Clostridioides difficile argS (Arginine--tRNA ligase)

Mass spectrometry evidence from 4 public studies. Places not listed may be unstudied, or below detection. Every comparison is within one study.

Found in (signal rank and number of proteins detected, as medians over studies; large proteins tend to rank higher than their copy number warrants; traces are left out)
spores: rank 140 of 1100 (1 study)
cultured cells (Clostridioides difficile with Agathobacter rectalis): rank 270 of 1700 (1 study)
cultured cells: rank 380 of 1600 (3 studies, 260 to 740)

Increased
Clostridioides difficile 630 grown anaerobically in mGAM medium; co-culture with Agathobacter rectalis vs mono-culture: 3.8× (n=4)